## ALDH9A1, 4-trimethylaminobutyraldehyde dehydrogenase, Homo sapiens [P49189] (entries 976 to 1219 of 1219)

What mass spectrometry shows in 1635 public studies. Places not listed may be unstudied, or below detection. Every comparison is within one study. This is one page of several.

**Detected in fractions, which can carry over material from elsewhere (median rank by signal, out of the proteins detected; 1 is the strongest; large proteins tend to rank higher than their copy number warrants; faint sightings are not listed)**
• kidney tubulointerstitium, cellular fraction: rank 360 of 2000 (1 study)
• MDA-MB-231 cells, culture medium: rank 430 of 2800 (2 studies, 350 to 520)
• HEK293 cells, cytosol: rank 480 of 3500 (1 study)
• umbilical vein endothelial cells, mitochondria (Homo sapiens with Acinetobacter baumannii): rank 430 of 2600 (1 study)
• colorectal cancer organoids, culture medium: rank 520 of 3700 (1 study)
• U937 cells, culture medium: rank 390 of 2100 (1 study)
• brain, sarkosyl-insoluble fraction: rank 430 of 2500 (1 study)
• urine, extracellular vesicles: rank 360 of 1700 (5 studies, 160 to 430)
• fibroblasts, mitochondria-enriched membranes: rank 490 of 3100 (1 study)
• amniotic mesenchymal stem cells, culture medium: rank 280 of 970 (1 study)
• HCC4018 cells, culture medium: rank 340 of 1500 (1 study)
• HEK293 cells, soluble fraction: rank 580 of 4300 (1 study)
• frontal cortex, aggregate-depleted supernatant: rank 360 of 1500 (1 study)
• appendix, lysosome-enriched fraction: rank 440 of 2100 (1 study)
• HUVEC, culture medium: rank 520 of 3100 (1 study)
• circulating angiogenic cells, culture medium: rank 320 of 1100 (1 study)
• iPSC-derived astrocytes, extracellular vesicles: rank 570 of 3600 (1 study)
• foreskin fibroblasts, cytoplasm: rank 730 of 5900 (1 study)
• MIHA cells, extracellular vesicles: rank 400 of 1800 (1 study)
• HEK293 cells, nucleoplasm: rank 580 of 3700 (2 studies, 580 to 590)
• glioblastoma cells, culture medium: rank 460 of 2300 (1 study)
• SW480 cells, culture medium: rank 690 of 5100 (1 study)
• HEK293F cells, cytosol: rank 520 of 2900 (1 study)
• K562 cells, NP-40-soluble fraction: rank 720 of 5400 (1 study)
• fibroblasts, mitochondria: rank 480 of 2300 (1 study)
• PC-3 cells, membranes: rank 690 of 4600 (1 study)
• substantia nigra, neuromelanin granules: rank 430 of 1800 (1 study)
• HEK293T cells, extracellular vesicles: rank 470 of 2100 (3 studies, 460 to 730)
• MOLM-14 cells, extracellular vesicles: rank 550 of 2800 (1 study)
• bronchial epithelial cells, mucus: rank 650 of 4000 (1 study)
• plasma cells, cell surface: rank 630 of 3500 (1 study)
• brain microvascular endothelial cells, culture medium: rank 440 of 1700 (1 study)
• HEK293 cells, culture medium: rank 540 of 2500 (1 study)
• K562 cells, mitochondria: rank 610 of 3100 (1 study)
• HEK293 cells, mitochondria: rank 610 of 3100 (6 studies, 260 to 1200)
• U2OS cells, mitochondria-enriched membranes: rank 690 of 3900 (1 study)
• AC16 cells, extracellular vesicles: rank 500 of 2000 (1 study)
• engineered vascular tissue, ECM-enriched extract (guanidine): rank 980 of 7800 (1 study)
• pancreatic ductal adenocarcinoma cells, secretome: rank 620 of 3100 (1 study)
• HCT116 cells, cytoplasm: rank 640 of 3200 (1 study)
• K562 cells, mitochondria soluble fraction: rank 520 of 2200 (1 study)
• pancreatic cancer cell lines, culture medium: rank 730 of 4100 (1 study)
• MDA-MB-231 cells, extracellular vesicles: rank 490 of 1800 (4 studies, 87 to 590)
• glioblastoma cells, mitochondria-associated membranes: rank 1000 of 7500 (1 study)
• iPSC-derived astrocytes, extracellular vesicles (Homo sapiens with JC polyomavirus): rank 690 of 3600 (1 study)
• HBEC34-KT cells, culture medium: rank 830 of 5000 (1 study)
• myotubes, culture medium: rank 580 of 2500 (1 study)
• nasal epithelial cells, mucus: rank 750 of 4000 (1 study)
• cancer-associated fibroblasts, culture medium: rank 760 of 4100 (1 study)
• lung cancer cell lines, culture medium: rank 770 of 4100 (1 study)
• colorectal cancer cell lines, culture medium: rank 770 of 4100 (1 study)
• induced pluripotent stem cells, mitochondria-enriched membranes: rank 700 of 3300 (1 study)
• virions (Human betaherpesvirus 5 with Homo sapiens): rank 650 of 2800 (1 study)
• HNSCC cell lines, culture medium: rank 680 of 3000 (1 study)
• iPSC-derived cortical neurons, insoluble fraction: rank 710 of 3200 (1 study)
• vascular smooth muscle cells, extracellular vesicles: rank 780 of 3900 (1 study)
• HEK293T cells, microsomes: rank 1000 of 6400 (1 study)
• fetal cortex cerebroids, cellular CHAPS-soluble fraction: rank 660 of 2700 (1 study)
• amniotic fluid, extracellular vesicles: rank 820 of 4100 (2 studies, 730 to 910)
• U2OS cells, mitochondrial membranes: rank 780 of 3600 (1 study)
• HCT116 cells, culture medium: rank 650 of 2500 (1 study)
• liver, microsomes: rank 820 of 3800 (1 study)
• pancreatic stellate cells, culture medium: rank 610 of 2100 (1 study)
• BEAS-2B cells, cytoplasm: rank 840 of 3800 (1 study)
• brain white matter, myelin: rank 910 of 4600 (1 study)
• umbilical vein endothelial cells, mitochondria: rank 730 of 2900 (1 study)
• HAP1 cells, mitochondria: rank 730 of 2700 (1 study)
• HD-MB03 cells, nucleus: rank 650 of 2200 (1 study)
• engineered vascular tissue, soluble extract: rank 1300 of 8100 (1 study)
• MIA PaCa-2 cells, culture medium: rank 720 of 2600 (1 study)
• 3D bone model, culture medium: rank 680 of 2300 (1 study)
• 16HBE14o- cells, microvesicles: rank 880 of 3800 (1 study)
• PANC-1 cells, extracellular vesicles: rank 750 of 2500 (1 study)
• PANC-1 cells, culture medium: rank 820 of 2800 (1 study)
• brain microvascular endothelial cells, extracellular vesicles: rank 840 of 2900 (1 study)
• L363 cells, cell surface: rank 870 of 3000 (1 study)
• ASC52telo cells, extracellular vesicles: rank 1000 of 3700 (1 study)
• fibroblasts, organelles (Homo sapiens with Murine respirovirus): rank 1600 of 6700 (1 study)
• 16HBE14o- cells, microvesicles (Homo sapiens with Mycobacteroides abscessus): rank 1300 of 4500 (1 study)
• fibroblasts, organelles: rank 1600 of 6700 (1 study)
• A549 cells, late endosomes (Homo sapiens with Influenza A virus): rank 1800 of 7200 (1 study)
• fibroblasts, nucleus: rank 1900 of 6600 (1 study)
• fibroblasts, nucleus (Homo sapiens with Murine respirovirus): rank 1900 of 6600 (1 study)

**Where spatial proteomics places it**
• mitochondrion (UniProt gives cytoplasm and cytosol): Flp-In 293 cells, MRC-5 cells, fibroblasts, HFFF2 cells, HEK293 cells, iNeurons
• cytosol: U2OS cells, HaCaT cells, iPSC-CMs, A549 cells

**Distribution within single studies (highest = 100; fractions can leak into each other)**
• prostate cancer cell lines 100, biliary tract cancer cell lines 86, bone cancer cell lines 78, endometrium cancer cell lines 72, down to upper aerodigestive tract cancer cell lines 42
• T47D cells 100, BT-20 cells 62, HCC1143 cells 55, HCC1419 cells 53, down to SUM149PT cells 38
• hepatocytes 100, Kupffer cells 28, hepatic stellate cells 10, liver sinusoidal endothelial cells 7
• ACHN cells 100, Caki-2 cells 77, A-498 cells 58, ECRF24 cells 50, down to Caki-1 cells 42
• MM1 cells 100, Mono-Mac-6 cells 82, KG-1 cells 80, PL-21 cells 75, down to PLB-985 cells 19
• SH-4 cells 100, A375 cells 65, SK-MEL-1 cells 64, RPMI-7951 cells 60, down to SK-MEL-3 cells 47
• 697 cells 100, COG-LL-402h cells 97, TALL-104 cells 87, Kasumi-10 cells 83, down to MOLT-4 cells 38
• TT cells 100, COR-L24 cells 51, KYSE-270 cells 33, SU.86.86 cells 17
• dorsal subventricular zone 100, lateral ganglionic eminence 86, cerebellar white matter 78, medial ganglionic eminence 72, down to cerebral cortex 31
• NUGC cells 100, MKN cells 71, HFE cells 46
• fractions of trophectoderm stem cells: whole 100, extracellular vesicles 73, nanovesicles 41
• adipocytes 100, white adipose tissue 70, stromal vascular fraction 31
• RPE1 cells 100, U2OS cells 92, HEK293T cells 82, HCT116 cells 57
• SNU-387 cells 100, PLC/PRF/5 cells 85, HuH-1 cells 79, HLF cells 56, down to SNU-182 cells 32
• NCI-H1975 cells 100, SK-MEL-2 cells 81, SK-MEL-147 cells 74, A431 cells 62, down to MCF7 cells 27
• SNU-387 cells 100, PLC/PRF/5 cells 86, HuH-1 cells 80, HLF cells 56, down to SNU-182 cells 32
• NBL-S cells 100, SH-SY5Y cells 85, NLF cells 44
• pancreatic stellate cells 100, PANC-1 cells 46, PANC-1 and stellate cell co-culture 45
• IGROV1 cells 100, KURAMOCHI cells 95, JHOC-5 cells 84, A2780 cells 71, down to CaOV3 cells 47
• red blood cells 100, reticulocytes 54, bone marrow reticulocytes 20
• fractions of neural stem cells: cytosol 100, whole 87, nucleus 17
• T47D cells mitochondria 100, MDA-MB-231 cells mitochondria 3, MCF-12F cells mitochondria 2
• MCF10A cells 100, MDA-MB-231 cells 67, BT-549 cells 41
• fractions of HEK293T cells: whole 100, microsomes 66, REEP5-positive ER membrane vesicles 50
• fractions of HEK293T cells: whole 100, SEC61b-positive ER membrane vesicles 80, microsomes 55
• fractions of MDA-MB-231 cells: motile vesicles 100, blebbisomes 51, small extracellular vesicles 44, large extracellular vesicles 26

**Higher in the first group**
• human 22Rv1 prostate cancer cells vs human RWPE-1 benign prostate epithelial cells | 22Rv1 prostate cancer cells vs benign RWPE-1 cells, both in MEM | 2× (n=3)
• human ASC/TERT1 adipose-derived mesenchymal stem cells carrying an empty vector | osteogenic induction for 14 days vs growth medium (day 0), mock control cells | 2× (n=3)
• chromatin fraction of human BLaER1 cells | 24 h after induction vs uninduced, both DMSO vehicle | 1.6× (n=3)
• high-abundance-protein-depleted serum from adult humans | COVID-19 patients vs healthy controls | 1.4× (n=7)
• brain tissue from human donors | c9+FTLD-TDP vs healthy control | 1.6× (n=10)
• human Calu-3 cells | SARS-CoV-2 infection (24 h) vs mock | 1.3× (n=3)
• human cerebral organoids derived from stem cells | day 70 vs day 0 of differentiation | 1.4× (n=4)
• human cerebral organoids derived from stem cells | day 120 vs day 0 of differentiation | 1.8× (n=4)
• cerebrospinal fluid from human patients | subarachnoid hemorrhage vs control | 2.1× (n=4)
• cortical neurons differentiated from human induced pluripotent stem cells vs neural progenitor cells differentiated from human induced pluripotent stem cells | neurons vs neural progenitor cells | 2.2× (n=6)
• 10-week cortical organoids differentiated from human induced pluripotent stem cells vs human induced pluripotent stem cells (UCLiOO017-A-1 line) | cortical organoids (IDMA medium) vs undifferentiated iPSCs | 1.6× (n=3)
• normal human dermal fibroblasts cultured in vitro | conversion into adipocyte-like cells vs non-converted fibroblasts | 1.9× (n=6)
• human neocortex-derived neuroepithelial stem cell cultures | 30 days of differentiation vs undifferentiated stem cells | 8.1× (n=3)
• human neocortex-derived neuroepithelial stem cell cultures | 60 days of differentiation vs undifferentiated stem cells | 11× (n=3)
• human neocortex-derived neuroepithelial stem cell cultures | 90 days of differentiation vs undifferentiated stem cells | 15× (n=3)
• human neocortex-derived neuroepithelial stem cell cultures | 120 days of differentiation vs undifferentiated stem cells | 16× (n=2)
• adipocytes differentiated in culture from stromal vascular fraction cells of human subcutaneous adipose tissue | rosiglitazone vs solvent control | 5.8× (n=7)
• human HCC827 lung adenocarcinoma cells | gefitinib-resistant HCC827/GR vs parental HCC827 | 2.3× (n=3)
• human HEK293T cells | MG132 vs DMSO in cysteine-free medium | 1.6× (n=4)
• human induced pluripotent stem cells undergoing hepatogenic differentiation | day 20 of HC3X differentiation vs day 0 undifferentiated | 1.7× (n=4)
• human embryonic stem cell-derived skeletal muscle myotubes (GENEA016 line) differentiated in culture | testosterone, follistatin and myokine cocktail combined vs untreated | 1.5× (n=3)
• human imBMEP-A immortalized bone marrow erythroid progenitor cells | day 7 vs day 0 of differentiation | 1.6× (n=8)
• H9 human embryonic stem cells differentiating into induced neurons by NGN2 induction | day 1 vs day 0 of neuronal differentiation | 1.5× (n=2)
• H9 human embryonic stem cells differentiating into induced neurons by NGN2 induction | day 2 vs day 0 of neuronal differentiation | 2.2× (n=2)
• H9 human embryonic stem cells differentiating into induced neurons by NGN2 induction | day 4 vs day 0 of neuronal differentiation | 1.7× (n=2)
• H9 human embryonic stem cells differentiating into induced neurons by NGN2 induction | day 6 vs day 0 of neuronal differentiation | 1.4× (n=2); this study has 5 more such comparisons
• infrarenal abdominal aorta tissue from human adults | aneurysm tissue without thrombus vs control aorta | 1.7× (n=5)
• decellularized extracellular matrix deposited by iPSC-derived cardiac fibroblasts | pro-fibrotic conditions (no bFGF, higher seeding density) vs control (bFGF) | 1.8× (n=3)
• human iPSC-derived cardiomyocytes | day 60 vs day 5 of maturation, wild type | 26× (n=3)
• human iPSC-derived cardiomyocytes | day 60 vs day 5 of maturation, cTnC D65A mutant | 9× (n=3)
• human jejunal enteroids derived from adult stem cells | apical-out suspension culture vs Matrigel culture, both in differentiation medium for 6 days | 1.9× (n=4)
• immortalized human KM155C25 skeletal muscle satellite cells | differentiation day 3 (72 h) vs proliferating myoblasts (day -1) | 1.4× (n=3)
• immortalized human KM155C25 skeletal muscle satellite cells | differentiation day 4 (96 h) vs proliferating myoblasts (day -1) | 1.5× (n=3)
• human LNCaP prostate cancer cells grown as 3D organoids in matrix | apalutamide-resistant vs parental | 1.6× (n=4)
• human LNCaP prostate cancer cells vs human RWPE-1 benign prostate epithelial cells | LNCaP prostate cancer cells vs benign RWPE-1 cells, both in MEM | 1.9× (n=3)
• human LNCaP cells grown in charcoal-stripped serum medium | 10 nM R1881 vs ethanol vehicle | 1.6× (n=3)
• monocyte-derived myeloid cells from healthy human blood donors vs monocytes from healthy human blood donors | M2 macrophages vs monocytes | 1.7× (n=3)
• human MCF-7 breast cancer cells FACS-sorted from 3D spheroids | co-culture with neural progenitor cells vs spheroids alone | 1.3× (n=4)
• human MDA-MB-231 triple-negative breast cancer cells | cisplatin-resistant vs cisplatin-sensitive | 1.5× (n=3)
• human MDA-MB-231 breast cancer cells | NEDD4 siRNA knockdown vs control siRNA | 1.3× (n=3)
• human MDA-MB-231 breast cancer cells | palbociclib (7 days) vs DMSO, in serum-containing medium | 1.3× (n=2)
• human MDA-MB-231 breast cancer cells | palbociclib (7 days) vs DMSO, serum-free medium for the last 24 h | 1.3× (n=3)
• human MHH-ES-1 Ewing sarcoma cells with doxycycline-inducible EWSR1-FLI1 shRNA | doxycycline-induced EWSR1-FLI1 knockdown vs untreated | 1.6× (n=3)
• human MM.1S multiple myeloma cells | E14 (1 µM, 18 h) vs DMSO | 1.5× (n=4)
• hSYN1::dTomato-positive cells FACS-sorted from telencephalic organoids grown from human H9 dual reporter stem cells | day 120 vs day 40 in hSYN1::dTomato+ neurons | 1.5× (n=3)
• pancreatic cells differentiated in vitro from human embryonic stem cell line HUES8 | day 59 duct-like organoids vs day 13 pancreatic progenitors | 1.9× (n=3)
• human PaTu-8902 pancreatic cancer cells | 5 uM brequinar (7 days) vs DMSO | 1.3× (n=3)
• human erythrocytes isolated from peripheral blood vs human circulating reticulocytes isolated from peripheral blood | erythrocytes vs circulating reticulocytes | 1.9× (n=4)
• human ReNcell neural stem cells differentiated into neurons | day 3 vs day 0 of neuronal induction, 2D culture | 1.4× (n=2)
• human ReNcell neural stem cells differentiated into neurons | day 8 vs day 0 of neuronal induction, 2D culture | 2.4× (n=2)
• human ReNcell neural stem cells differentiated into neurons | day 18 vs day 0 of neuronal induction, 2D culture | 2.7× (n=2)
• human ReNcell neural stem cells differentiated into neurons | day 3 vs day 0 of neuronal induction, 3D culture | 1.5× (n=2); this study has 2 more such comparisons
• human RPE1 cells arrested in G1 with palbociclib | palbociclib alone (enlarged) vs palbociclib plus Torin1 for 6 days | 1.4× (n=3)
• laser-microdissected grey matter of temporal cortex from human post-mortem brain | semantic dementia vs non-demented controls | 2.3× (n=22)
• post-mortem middle temporal lobe grey matter from human donors | early-onset Alzheimer's disease vs age-matched cognitively unimpaired younger controls | 2.1× (n=11)
• human naive pluripotent stem cells differentiated in 2D culture toward trophectoderm | 2% DMSO vs N2B27 medium without DMSO | 1.6×
• tissue-engineered human veins | reconditioning with whole blood vs decellularized | 5.5× (n=15)

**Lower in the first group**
• primary human brain astrocytes cultured from healthy cortical tissue | SARS-CoV-2 infection vs mock | 1.3× (n=3)
• primary human brain astrocytes cultured from healthy cortical tissue | HIV-1 and SARS-CoV-2 co-infection vs mock | 1.6× (n=3)
• primary B cells isolated from human peripheral blood and cultured | EBV infection (2 days) vs uninfected | 1.8× (n=3)
• primary B cells isolated from human peripheral blood and cultured | EBV infection (4 days) vs uninfected | 3.6× (n=3)
• primary B cells isolated from human peripheral blood and cultured | EBV infection (7 days) vs uninfected | 4.3× (n=3)
• primary B cells isolated from human peripheral blood and cultured | EBV infection (14 days) vs uninfected | 4.3× (n=3)
• primary B cells isolated from human peripheral blood and cultured | EBV infection (28 days) vs uninfected | 3.6× (n=3)
• human bone marrow reticulocytes vs human circulating reticulocytes isolated from peripheral blood | bone marrow (immature) reticulocytes vs circulating reticulocytes | 2.6× (n=4)
• surgically resected breast tissue from patients with triple-negative breast cancer | triple-negative breast tumor vs matched adjacent non-tumor tissue | 1.6× (n=9)
• human BT-549 breast cancer cells vs human MCF-10A breast epithelial cells | BT-549 triple-negative breast cancer cells vs non-tumorigenic MCF-10A cells | 2.4× (n=9)
• primary chronic lymphocytic leukemia B cells from peripheral blood of patients, cultured ex vivo | 96 h after BCR stimulation vs before stimulation | 1.8× (n=6)
• formalin-fixed paraffin-embedded tissue from colorectal cancer patients | primary colorectal cancer tumour vs normal colon tissue | 1.6× (n=16)
• colorectal adenocarcinoma tissue of colorectal cancer patients vs colonic mucosa of colorectal cancer patients | colorectal adenocarcinoma vs matched benign colonic mucosa | 1.6× (n=15)
• conditioned medium of human DiFi colorectal cancer cells | 3D bioreactor vs 2D plate culture, supermeres | 5.4× (n=3)
• pan-cytokeratin-positive keratinocytes laser-microdissected from FFPE skin biopsies of people | toxic epidermal necrolysis vs healthy skin | 1.6× (n=5)
• esophageal biopsies from humans | Barrett's esophagus vs normal esophagus | 2.6× (n=5)
• laser-microdissected epithelial cells from human fallopian tube lesions and high-grade serous carcinoma | invasive carcinoma vs FOXJ1-negative epithelium | 1.8× (n=6)
• human iPSC-derived NGN2-induced glial-free excitatory neurons (igNeurons) differentiated from iPSCs | 9 days of differentiation vs undifferentiated iPSCs | 1.7× (n=3)
• human iPSC-derived NGN2-induced glial-free excitatory neurons (igNeurons) differentiated from iPSCs | day 40 neurons vs undifferentiated iPSCs | 2.1× (n=3)
• human induced pluripotent stem cells 201B7 vs human dermal fibroblasts HDF1388 in culture | iPSC 201B7 vs parental dermal fibroblasts | 2× (n=3)
• laser-microdissected inner epidermis (excluding stratum corneum) of human skin biopsies | lesional vs non-lesional skin of psoriasis patients | 1.5× (n=8)
• human Ff-I01 iPSCs differentiated into hepatocyte-like cells in 2D culture | day 4 of differentiation vs day 0 iPSCs | 1.9× (n=2)
• human Ff-I01 iPSCs differentiated into hepatocyte-like cells in 2D culture | day 7 of differentiation vs day 0 iPSCs | 2.1× (n=3)
• human Ff-I01 iPSCs differentiated into hepatocyte-like cells in 2D culture | day 9 of differentiation vs day 0 iPSCs | 1.8× (n=3)
• human Ff-I01 iPSCs differentiated into hepatocyte-like cells in 2D culture | day 11 of differentiation vs day 0 iPSCs | 1.8× (n=3); this study has 3 more such comparisons
• human K029A melanoma cells | chronic BRAF-inhibitor resistant vs parental, both DMSO-treated | 1.3× (n=3)
• adjacent non-tumour kidney tissue from patients with chromophobe renal cell carcinoma | chromophobe renal cell carcinoma tumour vs adjacent healthy kidney tissue | 3× (n=10)
• liver tissue from patients with hepatocellular carcinoma | hepatocellular carcinoma tumor vs adjacent non-tumor tissue | 2.6× (n=124)
• liver tissue of hepatocellular carcinoma patients | hepatocellular carcinoma tumor vs matched adjacent non-tumor tissue | 1.8× (n=8)
• formalin-fixed paraffin-embedded liver tissue from patients with hepatocellular carcinoma | lymphocyte-rich hepatocellular carcinoma vs adjacent normal tissue | 2.3× (n=13)
• immune cell-depleted cell pellets (tumor, hepatocyte and stromal cells) from liver tissue of patients with hepatocellular carcinoma | hepatocellular carcinoma tumor vs adjacent non-tumorous liver | 1.6× (n=29)
• RIPA-soluble protein fraction of human liver tissue | severe alcohol-related hepatitis vs healthy liver | 2.4× (n=11)
• RIPA-soluble protein fraction of human liver tissue | alcohol-related cirrhosis vs healthy liver | 1.7× (n=11)
• RIPA-insoluble protein fraction of human liver tissue | severe alcohol-related hepatitis vs healthy liver | 2.2× (n=11)
• airway cells laser-microdissected from human lung tissue sections | fibrotic uninvolved airways vs non-fibrotic control airways | 1.7× (n=6)
• human MNT-1 melanoma cells | NPC1 knockout vs wild type | 1.9× (n=3)
• formalin-fixed paraffin-embedded pancreas tissue from people | pancreatic ductal adenocarcinoma vs normal | 1.9× (n=9)
• human induced pluripotent stem cell-derived retinal pigment epithelium monolayers | 48 h after enzymatic dissociation vs undissociated monolayer | 1.4× (n=3)
• full-thickness skin biopsies from leg wounds of healthy older adults | 2 days after wounding vs 1 day after wounding | 1.3× (n=14)
• culture supernatant of human THP-1 cells | TNF plus cycloheximide (24 h) vs before treatment | 2.1× (n=4)

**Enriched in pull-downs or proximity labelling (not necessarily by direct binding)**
• BioID streptavidin pull-downs from human HEK293T cells | TRMT112-BirA* pull-down vs BirA* alone | 2.5× (n=5)
• streptavidin-bead pull-downs from human HEK293T cell lysate | nucleosome pull-down vs empty beads | quantified only in nucleosome (n=3)
• streptavidin-bead pull-downs from human HEK293T cell lysate | chromatosome (unmodified H1.2) pull-down vs empty beads | quantified only in chromatosome unmodified (n=3)
• streptavidin pull-downs of cell-surface proximity-labelled human MEL562 melanoma cells | TLR7 probe vs IgG control | 12× (n=3)
• streptavidin pull-downs from human cells with doxycycline-induced NRAS Q61R expression after 14 days of senescence induction | 673A-Ald probe pull-down vs DMSO no-probe control | 31× (n=4)

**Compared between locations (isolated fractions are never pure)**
• Homo sapiens A549 cells | late vs early endosomes, infected without amphotericin B | 1.8× higher (n=3)
• Homo sapiens | primary adipocytes vs stromal vascular fraction | 3.2× higher (n=7)
• extracellular vesicles isolated by density gradient from postmortem brain tissue of individuals with Alzheimer's disease | density fraction 4 (endo-lysosomal-enriched EVs) vs fraction 1 (plasma membrane-enriched EVs) | 1.8× lower (n=8)
• Homo sapiens | artery vs adjacent parenchyma, non-demented control | 1.6× higher (n=4)
• cortical brain tissue of healthy adult humans | isolated cerebral vessels vs bulk cortical tissue | 2.4× lower (n=4)
• Homo sapiens cultured cells | nucleus vs cytoplasm in mock-infected cells | 18× lower (n=4)
• conditioned medium of human DiFi colorectal cancer cells | supermeres vs extracellular vesicle pellet, 3D culture | 7.9× lower (n=3)
• formalin-fixed paraffin-embedded mid-gestation human fetal brain tissue (14-16 gestational weeks) | dorsal subventricular zone vs cerebral cortex | 2.9× higher (n=6)
• laser-capture microdissected formalin-fixed lung tissue from humans | epithelium overlying fibroblastic foci vs IPF alveoli | 1.6× lower (n=11)
• Homo sapiens | fibroblasts vs iPSCs | 1.3× higher (n=3)
• Homo sapiens foreskin fibroblasts | nuclear vs cytoplasmic fraction, mock-infected | 5.7× lower (n=3)
• Homo sapiens HEK293F cells | nuclear fraction vs cytoplasmic fraction | 14× lower (n=4)
• human HEK293T cells expressing cleavable epitope-tagged REEP5 | microsomes vs cell lysate | 1.6× lower (n=3)
• human HEK293T cells expressing cleavable epitope-tagged SEC61b | microsomes vs cell lysate | 1.9× lower (n=3)
• Homo sapiens | hepatic stellate cells vs hepatocytes | 8.4× lower (n=3)
• Homo sapiens | Huh-7 Lunet hepatoma cells vs HEK293 cells | 2× lower (n=4)
• Homo sapiens | KURAMOCHI vs NIHOVCAR3 cells | 1.5× higher (n=6)
• Homo sapiens | KURAMOCHI vs CAOV3 cells | 2× higher (n=6)
• Homo sapiens | liver sinusoidal endothelial cells vs hepatocytes | 12× lower (n=3)
• extracellular vesicles from human MDA-MB-231 breast cancer cells | MoVes vs small EVs | 2.3× higher (n=3)
• Homo sapiens | monocytes vs CD8+ T cells | 2.1× lower (n=4)
• human neural stem cells | nucleus vs whole cell input | 4.9× lower (n=4)
• human neural stem cells | nucleus vs cytosol | 5.9× lower (n=4)
• Homo sapiens prefrontal cortex | large EVs vs small EVs, both from non-demented controls | 5× higher (n=3, technical repeats)
• Homo sapiens | RKO cells vs iPSCs | 1.3× higher (n=3)
• Homo sapiens | tumor cell compartment vs stroma compartment, primary tumor | 2.9× higher (n=12)
• formalin-fixed paraffin-embedded mid-gestation human fetal brain tissue (14-16 gestational weeks) | spinal cord vs cerebral cortex | 2× higher (n=6)
• Homo sapiens | subacromial bursa vs supraspinatus tendon | 2.7× higher (n=7)
• Homo sapiens | type 2 vs type 1 fibres, before training | 1.5× lower (n=4)
• Homo sapiens | whole adipose tissue vs stromal vascular fraction | 2.3× higher (n=7)
• Homo sapiens white matter | purified myelin vs white matter homogenate | 7× lower (n=2)